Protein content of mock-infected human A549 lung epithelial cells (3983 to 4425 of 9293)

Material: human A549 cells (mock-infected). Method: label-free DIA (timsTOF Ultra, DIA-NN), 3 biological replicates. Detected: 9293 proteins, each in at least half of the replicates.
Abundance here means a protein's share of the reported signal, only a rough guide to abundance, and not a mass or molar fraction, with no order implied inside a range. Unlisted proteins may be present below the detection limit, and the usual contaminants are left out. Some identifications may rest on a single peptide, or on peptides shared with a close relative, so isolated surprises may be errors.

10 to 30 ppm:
ABHD11 – sn-1-specific diacylglycerol lipase ABHD11 [Q8NFV4]
ABTB3 – Ankyrin repeat- and BTB/POZ domain-containing protein 3 [A6QL63]
ACSF3 – Malonate--CoA ligase ACSF3, mitochondrial [Q4G176]
AGRN – Agrin [O00468]
AKAP17A – A-kinase anchor protein 17A [Q02040]
AMZ2 – Archaemetzincin-2 [Q86W34]
ANKRD46 – Ankyrin repeat domain-containing protein 46 [Q86W74]
AP1G2 – AP-1 complex subunit gamma-like 2 [O75843]
AP4M1 – AP-4 complex subunit mu-1 [O00189]
APOBEC3F – DNA dC->dU-editing enzyme APOBEC-3F [Q8IUX4]
ARFGEF3 – Brefeldin A-inhibited guanine nucleotide-exchange protein 3 [Q5TH69]
ARHGEF7 – Rho guanine nucleotide exchange factor 7 [Q14155]
ARL2BP – ADP-ribosylation factor-like protein 2-binding protein [Q9Y2Y0]
ARL4C – ADP-ribosylation factor-like protein 4C [P56559]
ARL6IP4 – ADP-ribosylation factor-like protein 6-interacting protein 4 [Q66PJ3]
ARMC6 – Armadillo repeat-containing protein 6 [Q6NXE6]
ASH2L – Set1/Ash2 histone methyltransferase complex subunit ASH2 [Q9UBL3]
ASS1 – Argininosuccinate synthase [P00966]
ATAD3B – ATPase family AAA domain-containing protein 3B [Q5T9A4]
ATG12 – Ubiquitin-like protein ATG12 [O94817]
ATM – Serine-protein kinase ATM [Q13315]
ATP2C1 – Calcium-transporting ATPase type 2C member 1 [P98194]
ATP6V0A2 – V-type proton ATPase 116 kDa subunit a 2 [Q9Y487]
ATRAID – All-trans retinoic acid-induced differentiation factor [Q6UW56]
ATRN – Attractin [O75882]
AVEN – Cell death regulator Aven [Q9NQS1]
B4GAT1 – Beta-1,4-glucuronyltransferase 1 [O43505]
BABAM2 – BRISC and BRCA1-A complex member 2 [Q9NXR7]
BAG5 – BAG family molecular chaperone regulator 5 [Q9UL15]
BAIAP2 – BAR/IMD domain-containing adapter protein 2 [Q9UQB8]
BCAS3 – BCAS3 microtubule associated cell migration factor [Q9H6U6]
BCKDK – Branched-chain alpha-ketoacid dehydrogenase kinase [O14874]
BECN1 – Beclin-1 [Q14457]
BIN1 – Myc box-dependent-interacting protein 1 [O00499]
BPGM – Bisphosphoglycerate mutase [P07738]
BTN2A1 – Butyrophilin subfamily 2 member A1 [Q7KYR7]
C15orf40 – UPF0235 protein C15orf40 [Q8WUR7]
C17orf75 – Protein Njmu-R1 [Q9HAS0]
C18orf32 – UPF0729 protein C18orf32 [Q8TCD1]
C19orf53 – Leydig cell tumor 10 kDa protein homolog [Q9UNZ5]
C2CD5 – C2 domain-containing protein 5 [Q86YS7]
C8orf82 – UPF0598 protein C8orf82 [Q6P1X6]
CACNA2D1 – Voltage-dependent calcium channel subunit alpha-2/delta-1 [P54289]
CACTIN – Splicing factor Cactin [Q8WUQ7]
CAMLG – Guided entry of tail-anchored proteins factor CAMLG [P49069]
CC2D1B – Coiled-coil and C2 domain-containing protein 1B [Q5T0F9]
CCDC134 – Coiled-coil domain-containing protein 134 [Q9H6E4]
CCDC59 – Thyroid transcription factor 1-associated protein 26 [Q9P031]
CCDC9 – Coiled-coil domain-containing protein 9 [Q9Y3X0]
CCNK – Cyclin-K [O75909]
CD46 – Membrane cofactor protein [P15529]
CD99L2 – CD99 antigen-like protein 2 [Q8TCZ2]
CDS2 – Phosphatidate cytidylyltransferase 2 [O95674]
CEP41 – Centrosomal protein of 41 kDa [Q9BYV8]
CES1 – Liver carboxylesterase 1 [P23141]
CGAS – Cyclic GMP-AMP synthase [Q8N884]
CHD1L – Chromodomain-helicase-DNA-binding protein 1-like [Q86WJ1]
CHD6 – Chromodomain-helicase-DNA-binding protein 6 [Q8TD26]
CLIP2 – CAP-Gly domain-containing linker protein 2 [Q9UDT6]
CLMN – Calmin [Q96JQ2]
CLNS1A – Methylosome subunit pICln [P54105]
CMC2 – COX assembly mitochondrial protein 2 homolog [Q9NRP2]
CMTR1 – Cap-specific mRNA (nucleoside-2'-O-)-methyltransferase 1 [Q8N1G2]
CNOT11 – CCR4-NOT transcription complex subunit 11 [Q9UKZ1]
CNOT2 – CCR4-NOT transcription complex subunit 2 [Q9NZN8]
CNOT7 – CCR4-NOT transcription complex subunit 7 [Q9UIV1]
COG4 – Conserved oligomeric Golgi complex subunit 4 [Q9H9E3]
COG5 – Conserved oligomeric Golgi complex subunit 5 [Q9UP83]
COG6 – Conserved oligomeric Golgi complex subunit 6 [Q9Y2V7]
COL5A2 – Collagen alpha-2(V) chain [P05997]
COP1 – E3 ubiquitin-protein ligase COP1 [Q8NHY2]
COPS8 – COP9 signalosome complex subunit 8 [Q99627]
COQ5 – 2-methoxy-6-polyprenyl-1,4-benzoquinol methylase, mitochondrial [Q5HYK3]
CORO7 – Coronin-7 [P57737]
COX16 – Cytochrome c oxidase assembly protein COX16 homolog, mitochondrial [Q9P0S2]
COX8A – Cytochrome c oxidase subunit 8A, mitochondrial [P10176]
CPNE8 – Copine-8 [Q86YQ8]
CPVL – Probable serine carboxypeptidase CPVL [Q9H3G5]
CRELD2 – Protein disulfide isomerase CRELD2 [Q6UXH1]
CTBS – Di-N-acetylchitobiase [Q01459]
CTNNBIP1 – Beta-catenin-interacting protein 1 [Q9NSA3]
CWC22 – Pre-mRNA-splicing factor CWC22 homolog [Q9HCG8]
CYBA – Cytochrome b-245 light chain [P13498]
CZIB – CXXC motif containing zinc binding protein [Q9NWV4]
DAPK3 – Death-associated protein kinase 3 [O43293]
DCAF11 – DDB1- and CUL4-associated factor 11 [Q8TEB1]
DCAKD – Dephospho-CoA kinase domain-containing protein [Q8WVC6]
DDX10 – Probable ATP-dependent RNA helicase DDX10 [Q13206]
DDX31 – ATP-dependent DNA helicase DDX31 [Q9H8H2]
DDX3Y – ATP-dependent RNA helicase DDX3Y [O15523]
DERL1 – Derlin-1 [Q9BUN8]
DHRS7B – Dehydrogenase/reductase SDR family member 7B [Q6IAN0]
DHX57 – Putative ATP-dependent RNA helicase DHX57 [Q6P158]
DIAPH2 – Protein diaphanous homolog 2 [O60879]
DMXL1 – DmX-like protein 1 [Q9Y485]
DMXL2 – DmX-like protein 2 [Q8TDJ6]
DNAAF10 – Dynein axonemal assembly factor 10 [Q96MX6]
DNAJB14 – DnaJ homolog subfamily B member 14 [Q8TBM8]
DNASE2 – Deoxyribonuclease-2-alpha [O00115]
DNMBP – Dynamin-binding protein [Q6XZF7]
DOCK11 – Dedicator of cytokinesis protein 11 [Q5JSL3]
DOCK6 – Dedicator of cytokinesis protein 6 [Q96HP0]
DOHH – Deoxyhypusine hydroxylase [Q9BU89]
DYRK1A – Dual specificity tyrosine-phosphorylation-regulated kinase 1A [Q13627]
EBAG9 – Receptor-binding cancer antigen expressed on SiSo cells [O00559]
EHHADH – Peroxisomal bifunctional enzyme [Q08426]
EHMT1 – Histone-lysine N-methyltransferase EHMT1 [Q9H9B1]
EIF1AD – Probable RNA-binding protein EIF1AD [Q8N9N8]
ENDOG – Endonuclease G, mitochondrial [Q14249]
EPB41 – Protein 4.1 [P11171]
EPHX2 – Bifunctional epoxide hydrolase 2 [P34913]
ERCC2 – General transcription and DNA repair factor IIH helicase subunit XPD [P18074]
ERGIC2 – Endoplasmic reticulum-Golgi intermediate compartment protein 2 [Q96RQ1]
ESF1 – ESF1 homolog [Q9H501]
EVPL – Envoplakin [Q92817]
EXD2 – Exonuclease 3'-5' domain-containing protein 2 [Q9NVH0]
EXOC2 – Exocyst complex component 2 [Q96KP1]
FAHD1 – Oxaloacetate tautomerase FAHD1, mitochondrial [Q6P587]
FAM120C – Constitutive coactivator of PPAR-gamma-like protein 2 [Q9NX05]
FAM25A/FAM25C/FAM25G – Protein FAM25A [B3EWG3]
FAS – Tumor necrosis factor receptor superfamily member 6 [P25445]
FBXL18 – F-box/LRR-repeat protein 18 [Q96ME1]
FCHO2 – F-BAR domain only protein 2 [Q0JRZ9]
FHDC1 – FH2 domain-containing protein 1 [Q9C0D6]
FIBP – Acidic fibroblast growth factor intracellular-binding protein [O43427]
FLAD1 – FAD synthase [Q8NFF5]
FLRT3 – Leucine-rich repeat transmembrane protein FLRT3 [Q9NZU0]
FNBP1 – Formin-binding protein 1 [Q96RU3]
FNDC3B – Fibronectin type III domain-containing protein 3B [Q53EP0]
FOXK2 – Forkhead box protein K2 [Q01167]
GALNT10 – Polypeptide N-acetylgalactosaminyltransferase 10 [Q86SR1]
GATAD2A – Transcriptional repressor p66-alpha [Q86YP4]
GATM – Glycine amidinotransferase, mitochondrial [P50440]
GCC1 – GRIP and coiled-coil domain-containing protein 1 [Q96CN9]
GFM2 – Ribosome-releasing factor 2, mitochondrial [Q969S9]
GGA1 – ADP-ribosylation factor-binding protein GGA1 [Q9UJY5]
GLE1 – mRNA export factor GLE1 [Q53GS7]
GLMN – Glomulin [Q92990]
GLUL – Glutamine synthetase [P15104]
GNL2 – Nucleolar GTP-binding protein 2 [Q13823]
GNPDA2 – Glucosamine-6-phosphate deaminase 2 [Q8TDQ7]
GOLGA7 – Golgin subfamily A member 7 [Q7Z5G4]
GOSR2 – Golgi SNAP receptor complex member 2 [O14653]
GPALPP1 – GPALPP motifs-containing protein 1 [Q8IXQ4]
GPATCH1 – G patch domain-containing protein 1 [Q9BRR8]
GPR107 – Protein GPR107 [Q5VW38]
GPX4 – Phospholipid hydroperoxide glutathione peroxidase GPX4 [P36969]
GRN – Progranulin [P28799]
GTPBP1 – GTP-binding protein 1 [O00178]
GTPBP10 – GTP-binding protein 10 [A4D1E9]
HDHD3 – Haloacid dehalogenase-like hydrolase domain-containing protein 3 [Q9BSH5]
HEATR5B – HEAT repeat-containing protein 5B [Q9P2D3]
HEATR6 – HEAT repeat-containing protein 6 [Q6AI08]
HECTD3 – E3 ubiquitin-protein ligase HECTD3 [Q5T447]
HFE – Hereditary hemochromatosis protein [Q30201]
HGSNAT – Heparan-alpha-glucosaminide N-acetyltransferase [Q68CP4]
HMGA2 – High mobility group protein HMGI-C [P52926]
HPF1 – Histone PARylation factor 1 [Q9NWY4]
IFIT5 – Interferon-induced protein with tetratricopeptide repeats 5 [Q13325]
IFITM10 – Interferon-induced transmembrane protein 10 [A6NMD0]
INPP5F – Phosphatidylinositide phosphatase SAC2 [Q9Y2H2]
IQSEC2 – IQ motif and SEC7 domain-containing protein 2 [Q5JU85]
IRF5 – Interferon regulatory factor 5 [Q13568]
ISOC2 – Isochorismatase domain-containing protein 2 [Q96AB3]
ITPKC – Inositol-trisphosphate 3-kinase C [Q96DU7]
JUNB – Transcription factor JunB [P17275]
KAT7 – Histone acetyltransferase KAT7 [O95251]
KATNB1 – Katanin p80 WD40 repeat-containing subunit B1 [Q9BVA0]
KCMF1 – E3 ubiquitin-protein ligase KCMF1 [Q9P0J7]
KCTD18 – BTB/POZ domain-containing protein KCTD18 [Q6PI47]
KDSR – 3-ketodihydrosphingosine reductase [Q06136]
KIDINS220 – Kinase D-interacting substrate of 220 kDa [Q9ULH0]
KIF3A – Kinesin-like protein KIF3A [Q9Y496]
KIN – DNA/RNA-binding protein KIN17 [O60870]
KIRREL1 – Kin of IRRE-like protein 1 [Q96J84]
KMT2D – Histone-lysine N-methyltransferase 2D [O14686]
KRI1 – Protein KRI1 homolog [Q8N9T8]
KYAT3 – Kynurenine--oxoglutarate transaminase 3 [Q6YP21]
LANCL2 – LanC-like protein 2 [Q9NS86]
LENG9 – Leukocyte receptor cluster member 9 [Q96B70]
LIPA – Lysosomal acid lipase/cholesteryl ester hydrolase [P38571]
LPCAT1 – Lysophosphatidylcholine acyltransferase 1 [Q8NF37]
LPIN1 – Phosphatidate phosphatase LPIN1 [Q14693]
LRRC20 – Leucine-rich repeat-containing protein 20 [Q8TCA0]
LTN1 – E3 ubiquitin-protein ligase listerin [O94822]
LTV1 – Protein LTV1 homolog [Q96GA3]
LYSMD2 – LysM and putative peptidoglycan-binding domain-containing protein 2 [Q8IV50]
MAD1L1 – Mitotic spindle assembly checkpoint protein MAD1 [Q9Y6D9]
MAFG – Transcription factor MafG [O15525]
MAN1B1 – Endoplasmic reticulum mannosyl-oligosaccharide 1,2-alpha-mannosidase [Q9UKM7]
MAOA – Amine oxidase [flavin-containing] A [P21397]
MAP3K20 – Mitogen-activated protein kinase kinase kinase 20 [Q9NYL2]
MAP4K4 – Mitogen-activated protein kinase kinase kinase kinase 4 [O95819]
MAP7D1 – MAP7 domain-containing protein 1 [Q3KQU3]
MARCHF5 – E3 ubiquitin-protein ligase MARCHF5 [Q9NX47]
MAST2 – Microtubule-associated serine/threonine-protein kinase 2 [Q6P0Q8]
MBD3 – Methyl-CpG-binding domain protein 3 [O95983]
MCM3AP – Germinal-center associated nuclear protein [O60318]
MCRIP1 – Mapk-regulated corepressor-interacting protein 1 [C9JLW8]
MDN1 – Midasin [Q9NU22]
MED16 – Mediator of RNA polymerase II transcription subunit 16 [Q9Y2X0]
MEPCE – 7SK snRNA methylphosphate capping enzyme [Q7L2J0]
METTL1 – tRNA (guanine-N(7)-)-methyltransferase [Q9UBP6]
METTL17 – Ribosome assembly protein METTL17, mitochondrial [Q9H7H0]
METTL2B – tRNA N(3)-cytidine methyltransferase METTL2B [Q6P1Q9]
MICAL1 – [F-actin]-monooxygenase MICAL1 [Q8TDZ2]
MIF4GD – MIF4G domain-containing protein [A9UHW6]
MLH1 – DNA mismatch repair protein Mlh1 [P40692]
MLYCD – Malonyl-CoA decarboxylase, mitochondrial [O95822]
MMS19 – MMS19 nucleotide excision repair protein homolog [Q96T76]
MMTAG2 – Multiple myeloma tumor-associated protein 2 [Q9BU76]
MPG – DNA-3-methyladenine glycosylase [P29372]
MRC2 – C-type mannose receptor 2 [Q9UBG0]
MRPL42 – Large ribosomal subunit protein mL42 [Q9Y6G3]
MRPL51 – Large ribosomal subunit protein mL51 [Q4U2R6]
MRTFB – Myocardin-related transcription factor B [Q9ULH7]
MTARC2 – Mitochondrial amidoxime reducing component 2 [Q969Z3]
MTFR1 – Mitochondrial fission regulator 1 [Q15390]
MTG1 – Mitochondrial ribosome-associated GTPase 1 [Q9BT17]
MTIF2 – Translation initiation factor IF-2, mitochondrial [P46199]
MTMR6 – Phosphatidylinositol-3,5-bisphosphate 3-phosphatase MTMR6 [Q9Y217]
MTRR – Methionine synthase reductase [Q9UBK8]
MTX3 – Metaxin-3 [Q5HYI7]
MXRA7 – Matrix-remodeling-associated protein 7 [P84157]
MYCBP2 – E3 ubiquitin-protein ligase MYCBP2 [O75592]
MYD88 – Myeloid differentiation primary response protein MyD88 [Q99836]
MYO5C – Unconventional myosin-Vc [Q9NQX4]
NAA30 – N-alpha-acetyltransferase 30 [Q147X3]
NAGLU – Alpha-N-acetylglucosaminidase [P54802]
NDUFAF5 – Arginine-hydroxylase NDUFAF5, mitochondrial [Q5TEU4]
NDUFC1 – NADH dehydrogenase [ubiquinone] 1 subunit C1, mitochondrial [O43677]
NEK7 – Serine/threonine-protein kinase Nek7 [Q8TDX7]
NEPRO – Nucleolus and neural progenitor protein [Q6NW34]
NFKB2 – Nuclear factor NF-kappa-B p100 subunit [Q00653]
NFKBIB – NF-kappa-B inhibitor beta [Q15653]
NGRN – Neugrin [Q9NPE2]
NIN – Ninein [Q8N4C6]
NKIRAS1 – NF-kappa-B inhibitor-interacting Ras-like protein 1 [Q9NYS0]
NOL7 – U3 small nucleolar RNA-associated protein NOL7 [Q9UMY1]
NOM1 – Nucleolar MIF4G domain-containing protein 1 [Q5C9Z4]
NRF1 – Nuclear respiratory factor 1 [Q16656]
NSMCE3 – Non-structural maintenance of chromosomes element 3 homolog [Q96MG7]
NSMCE4A – Non-structural maintenance of chromosomes element 4 homolog A [Q9NXX6]
NTHL1 – Endonuclease III-like protein 1 [P78549]
NUDT2 – Bis(5'-nucleosyl)-tetraphosphatase [asymmetrical] [P50583]
NUDT4 – Diphosphoinositol polyphosphate phosphohydrolase 2 [Q9NZJ9]
NUF2 – Kinetochore protein Nuf2 [Q9BZD4]
ORC6 – Origin recognition complex subunit 6 [Q9Y5N6]
PAM16 – Mitochondrial import inner membrane translocase subunit TIM16 [Q9Y3D7]
PARP14 – Protein mono-ADP-ribosyltransferase PARP14 [Q460N5]
PAXX – Protein PAXX [Q9BUH6]
PBRM1 – Protein polybromo-1 [Q86U86]
PDE6D – Retinal rod rhodopsin-sensitive cGMP 3',5'-cyclic phosphodiesterase subunit delta [O43924]
PDK3 – [Pyruvate dehydrogenase (acetyl-transferring)] kinase isozyme 3, mitochondrial [Q15120]
PDZD8 – PDZ domain-containing protein 8 [Q8NEN9]
PEG10 – Retrotransposon-derived protein PEG10 [Q86TG7]
PEX5 – Peroxisomal targeting signal 1 receptor [P50542]
PEX6 – Peroxisomal ATPase PEX6 [Q13608]
PHC2 – Polyhomeotic-like protein 2 [Q8IXK0]
PHF2 – Lysine-specific demethylase PHF2 [O75151]
PI4KB – Phosphatidylinositol 4-kinase beta [Q9UBF8]
PKD2 – Polycystin-2 [Q13563]
PLGRKT – Plasminogen receptor (KT) [Q9HBL7]
PMS1 – PMS1 protein homolog 1 [P54277]
POGLUT3 – Protein O-glucosyltransferase 3 [Q7Z4H8]
POGZ – Pogo transposable element with ZNF domain [Q7Z3K3]
POLE4 – DNA polymerase epsilon subunit 4 [Q9NR33]
POLR1G – DNA-directed RNA polymerase I subunit RPA34 [O15446]
POMK – Protein O-mannose kinase [Q9H5K3]
POMP – Proteasome maturation protein [Q9Y244]
POU2F1 – POU domain, class 2, transcription factor 1 [P14859]
PPFIA1 – Liprin-alpha-1 [Q13136]
PPIL4 – Peptidyl-prolyl cis-trans isomerase-like 4 [Q8WUA2]
PPP1R12C – Protein phosphatase 1 regulatory subunit 12C [Q9BZL4]
PPP1R16A – Protein phosphatase 1 regulatory subunit 16A [Q96I34]
PRCC – Proline-rich protein PRCC [Q92733]
PREPL – Prolyl endopeptidase-like [Q4J6C6]
PRRC2B – Protein PRRC2B [Q5JSZ5]
PRTFDC1 – Phosphoribosyltransferase domain-containing protein 1 [Q9NRG1]
PSME4 – Proteasome activator complex subunit 4 [Q14997]
PTP4A2 – Protein tyrosine phosphatase type IVA 2 [Q12974]
PTPRK – Receptor-type tyrosine-protein phosphatase kappa [Q15262]
PUM2 – Pumilio homolog 2 [Q8TB72]
QTRT1 – Queuine tRNA-ribosyltransferase catalytic subunit 1 [Q9BXR0]
RAB11FIP5 – Rab11 family-interacting protein 5 [Q9BXF6]
RAB12 – Ras-related protein Rab-12 [Q6IQ22]
RAB23 – Ras-related protein Rab-23 [Q9ULC3]
RAB27A – Ras-related protein Rab-27A [P51159]
RAB3B – Ras-related protein Rab-3B [P20337]
RAB6D/RAB6C – Ras-related protein Rab-6D [Q53S08]
RABEP2 – Rab GTPase-binding effector protein 2 [Q9H5N1]
RABGGTA – Geranylgeranyl transferase type-2 subunit alpha [Q92696]
RALGAPB – Ral GTPase-activating protein subunit beta [Q86X10]
RANBP9 – Ran-binding protein 9 [Q96S59]
RAP2C – Ras-related protein Rap-2c [Q9Y3L5]
RASSF2 – Ras association domain-containing protein 2 [P50749]
RB1 – Retinoblastoma-associated protein [P06400]
RBAK – RB-associated KRAB zinc finger protein [Q9NYW8]
RBCK1 – RanBP-type and C3HC4-type zinc finger-containing protein 1 [Q9BYM8]
RBM4B – RNA-binding protein 4B [Q9BQ04]
RDH13 – Retinol dehydrogenase 13 [Q8NBN7]
REEP3 – Receptor expression-enhancing protein 3 [Q6NUK4]
REEP4 – Receptor expression-enhancing protein 4 [Q9H6H4]
RELCH – RAB11-binding protein RELCH [Q9P260]
RGS22 – Regulator of G-protein signaling 22 [Q8NE09]
RHBDF1 – Inactive rhomboid protein 1 [Q96CC6]
RHBDF2 – Inactive rhomboid protein 2 [Q6PJF5]
RHOB – Rho-related GTP-binding protein RhoB [P62745]
RIN1 – Ras and Rab interactor 1 [Q13671]
RING1 – E3 ubiquitin-protein ligase RING1 [Q06587]
RIOK2 – Serine/threonine-protein kinase RIO2 [Q9BVS4]
RNASEL – 2-5A-dependent ribonuclease [Q05823]
RNF14 – E3 ubiquitin-protein ligase RNF14 [Q9UBS8]
RNF214 – RING finger protein 214 [Q8ND24]
RPAP1 – RNA polymerase II-associated protein 1 [Q9BWH6]
RPL22L1 – Ribosomal protein eL22-like [Q6P5R6]
RPP38 – Ribonuclease P protein subunit p38 [P78345]
RPS29 – Small ribosomal subunit protein uS14 [P62273]
RPTOR – Regulatory-associated protein of mTOR [Q8N122]
RRP8 – Ribosomal RNA-processing protein 8 [O43159]
RWDD1 – RWD domain-containing protein 1 [Q9H446]
SAC3D1 – SAC3 domain-containing protein 1 [A6NKF1]
SAMD4B – Protein Smaug homolog 2 [Q5PRF9]
SCAMP3 – Secretory carrier-associated membrane protein 3 [O14828]
SCFD2 – Sec1 family domain-containing protein 2 [Q8WU76]
SCN4B – Sodium channel regulatory subunit beta-4 [Q8IWT1]
SCO2 – Protein SCO2 homolog, mitochondrial [O43819]
SCRN2 – Secernin-2 [Q96FV2]
SDF2 – Stromal cell-derived factor 2 [Q99470]
SDF2L1 – Stromal cell-derived factor 2-like protein 1 [Q9HCN8]
SEC22A – Vesicle-trafficking protein SEC22a [Q96IW7]
SFSWAP – Splicing factor, suppressor of white-apricot homolog [Q12872]
SFXN4 – Sideroflexin-4 [Q6P4A7]
SGSH – N-sulphoglucosamine sulphohydrolase [P51688]
SHOC2 – Leucine-rich repeat protein SHOC-2 [Q9UQ13]
SIGMAR1 – Sigma non-opioid intracellular receptor 1 [Q99720]
SLC12A7 – Solute carrier family 12 member 7 [Q9Y666]
SLC25A15 – Mitochondrial ornithine transporter 1 [Q9Y619]
SLC27A1 – Long-chain fatty acid transport protein 1 [Q6PCB7]
SLC2A6 – Solute carrier family 2, facilitated glucose transporter member 6 [Q9UGQ3]
SLC30A1 – Proton-coupled zinc antiporter SLC30A1 [Q9Y6M5]
SLC35B3 – Adenosine 3'-phospho 5'-phosphosulfate transporter 2 [Q9H1N7]
SLC39A10 – Zinc transporter ZIP10 [Q9ULF5]
SLC44A1 – Choline transporter-like protein 1 [Q8WWI5]
SLC4A1AP – Kanadaptin [Q9BWU0]
SLC4A7 – Sodium bicarbonate cotransporter 3 [Q9Y6M7]
SLC9A1 – Sodium/hydrogen exchanger 1 [P19634]
SLC9A6 – Sodium/hydrogen exchanger 6 [Q92581]
SMAD4 – Mothers against decapentaplegic homolog 4 [Q13485]
SMARCC1 – SWI/SNF complex subunit SMARCC1 [Q92922]
SMARCD1 – SWI/SNF-related matrix-associated actin-dependent regulator of chromatin subfamily D member 1 [Q96GM5]
SMCHD1 – Structural maintenance of chromosomes flexible hinge domain-containing protein 1 [A6NHR9]
SMG8 – Nonsense-mediated mRNA decay factor SMG8 [Q8ND04]
SOAT1 – Sterol O-acyltransferase 1 [P35610]
SORL1 – Sortilin-related receptor [Q92673]
SPAG1 – Sperm-associated antigen 1 [Q07617]
SPATA31F1 – Protein SPATA31F1 [Q6ZU69]
SPEN – Msx2-interacting protein [Q96T58]
SPG7 – Mitochondrial inner membrane m-AAA protease component paraplegin [Q9UQ90]
SRCAP – Helicase SRCAP [Q6ZRS2]
SRP19 – Signal recognition particle 19 kDa protein [P09132]
STAT2 – Signal transducer and activator of transcription 2 [P52630]
STAT5B – Signal transducer and activator of transcription 5B [P51692]
STBD1 – Starch-binding domain-containing protein 1 [O95210]
STEAP1 – STEAP1 protein [Q9UHE8]
STEEP1 – STING ER exit protein [Q9H5V9]
STK10 – Serine/threonine-protein kinase 10 [O94804]
STK4 – Serine/threonine-protein kinase 4 [Q13043]
STX10 – Syntaxin-10 [O60499]
STX12 – Syntaxin-12 [Q86Y82]
STX18 – Syntaxin-18 [Q9P2W9]
STX3 – Syntaxin-3 [Q13277]
SUN2 – SUN domain-containing protein 2 [Q9UH99]
SYNGR1 – Synaptogyrin-1 [O43759]
SYNM – Synemin [O15061]
TAF5 – Transcription initiation factor TFIID subunit 5 [Q15542]
TAF9 – Transcription initiation factor TFIID subunit 9 [Q16594]
TANC1 – Protein TANC1 [Q9C0D5]
TBC1D24 – TBC1 domain family member 24 [Q9ULP9]
TESC – Calcineurin B homologous protein 3 [Q96BS2]
TFCP2 – Alpha-globin transcription factor CP2 [Q12800]
THBS1 – Thrombospondin-1 [P07996]
THTPA – Thiamine-triphosphatase [Q9BU02]
TIMM22 – Mitochondrial import inner membrane translocase subunit Tim22 [Q9Y584]
TIMM8B – Mitochondrial import inner membrane translocase subunit Tim8 B [Q9Y5J9]
TLCD3A – TLC domain-containing protein 3A [Q8TBR7]
TMEM115 – Transmembrane protein 115 [Q12893]
TMEM237 – Transmembrane protein 237 [Q96Q45]
TMEM87A – Transmembrane protein 87A [Q8NBN3]
TMUB2 – Transmembrane and ubiquitin-like domain-containing protein 2 [Q71RG4]
TNFAIP3 – Tumor necrosis factor alpha-induced protein 3 [P21580]
TNPO2 – Transportin-2 [O14787]
TOR3A – Torsin-3A [Q9H497]
TOR4A – Torsin-4A [Q9NXH8]
TOX4 – TOX high mobility group box family member 4 [O94842]
TRAPPC1 – Trafficking protein particle complex subunit 1 [Q9Y5R8]
TRAPPC12 – Trafficking protein particle complex subunit 12 [Q8WVT3]
TREX1 – Three-prime repair exonuclease 1 [Q9NSU2]
TRIM34 – E3 ubiquitin-protein ligase TRIM34 [Q9BYJ4]
TRIP4 – Activating signal cointegrator 1 [Q15650]
TRUB1 – Pseudouridylate synthase TRUB1 [Q8WWH5]
TSC2 – Tuberin [P49815]
TSEN15 – tRNA-splicing endonuclease subunit Sen15 [Q8WW01]
TSEN2 – tRNA-splicing endonuclease subunit Sen2 [Q8NCE0]
TSSC4 – U5 small nuclear ribonucleoprotein TSSC4 [Q9Y5U2]
TUBGCP4 – Gamma-tubulin complex component 4 [Q9UGJ1]
TUBGCP5 – Gamma-tubulin complex component 5 [Q96RT8]
TXNL4B – Thioredoxin-like protein 4B [Q9NX01]
UAP1 – UDP-N-acetylhexosamine pyrophosphorylase [Q16222]
UBAC2 – Ubiquitin-associated domain-containing protein 2 [Q8NBM4]
UBE2E1 – Ubiquitin-conjugating enzyme E2 E1 [P51965]
UBE2Q1 – Ubiquitin-conjugating enzyme E2 Q1 [Q7Z7E8]
UBE4B – Ubiquitin conjugation factor E4 B [O95155]
UBQLN2 – Ubiquilin-2 [Q9UHD9]
UBXN7 – UBX domain-containing protein 7 [O94888]
UFSP2 – Ufm1-specific protease 2 [Q9NUQ7]
UPF3B – Regulator of nonsense transcripts 3B [Q9BZI7]
VPS13B – Intermembrane lipid transfer protein VPS13B [Q7Z7G8]
VPS26C – Vacuolar protein sorting-associated protein 26C [O14972]
VPS37B – Vacuolar protein sorting-associated protein 37B [Q9H9H4]
VPS8 – Vacuolar protein sorting-associated protein 8 homolog [Q8N3P4]
VTI1B – Vesicle transport through interaction with t-SNAREs homolog 1B [Q9UEU0]
VWA8 – von Willebrand factor A domain-containing protein 8 [A3KMH1]
WDR13 – WD repeat-containing protein 13 [Q9H1Z4]
WDR24 – GATOR2 complex protein WDR24 [Q96S15]
WDR6 – tRNA (34-2'-O)-methyltransferase regulator WDR6 [Q9NNW5]
WDR62 – WD repeat-containing protein 62 [O43379]
WIPF2 – WAS/WASL-interacting protein family member 2 [Q8TF74]
WNK2 – Serine/threonine-protein kinase WNK2 [Q9Y3S1]
XRN1 – 5'-3' exoribonuclease 1 [Q8IZH2]
YY1 – Transcriptional repressor protein YY1 [P25490]
ZBTB38 – Zinc finger and BTB domain-containing protein 38 [Q8NAP3]
ZBTB41 – Zinc finger and BTB domain-containing protein 41 [Q5SVQ8]
ZFYVE19 – Abscission/NoCut checkpoint regulator [Q96K21]
ZFYVE27 – Protrudin [Q5T4F4]
ZMAT2 – Zinc finger matrin-type protein 2 [Q96NC0]
ZMYM3 – Zinc finger MYM-type protein 3 [Q14202]
ZMYND8 – MYND-type zinc finger-containing chromatin reader ZMYND8 [Q9ULU4]
ZNF598 – E3 ubiquitin-protein ligase ZNF598 [Q86UK7]
ZNF609 – Zinc finger protein 609 [O15014]
ZNF787 – Zinc finger protein 787 [Q6DD87]
ZNFX1 – NFX1-type zinc finger-containing protein 1 [Q9P2E3]
ZZEF1 – Zinc finger ZZ-type and EF-hand domain-containing protein 1 [O43149]